# Glutaminyl-Glutamic acid

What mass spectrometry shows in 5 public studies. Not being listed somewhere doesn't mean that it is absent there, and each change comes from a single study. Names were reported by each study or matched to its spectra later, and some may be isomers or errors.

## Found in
jejunum lumen (Homo sapiens)  1 study
intestinal lumen (Homo sapiens)  1 study
stool (Homo sapiens)  1 study
cecal contents (Mus musculus)  1 study
cecal contents (Mus musculus with Eggerthella lenta)  1 study
large intestine contents (Mus musculus)  1 study
large intestine contents (Mus musculus with Eggerthella lenta)  1 study
small intestine contents (Mus musculus)  1 study
small intestine contents (Mus musculus with Eggerthella lenta)  1 study
blood serum (Mus musculus)  1 study
feces (Mus musculus)  1 study
CD8+ T cells (Mus musculus)  1 study

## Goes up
feces of female C57BL/6J mice bearing subcutaneous tumors | grain-based chow vs low-fiber purified diet, both with anti-PD-1 | 18× (n=6)

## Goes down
feces of female C57BL/6J mice bearing subcutaneous tumors | high-cellulose purified diet vs low-fiber purified diet, both with anti-PD-1 | 1.6× (n=6)
feces of female C57BL/6J mice bearing subcutaneous tumors | high-cellulose purified diet with 1.9% inulin vs low-fiber purified diet, both with anti-PD-1 | 2× (n=6)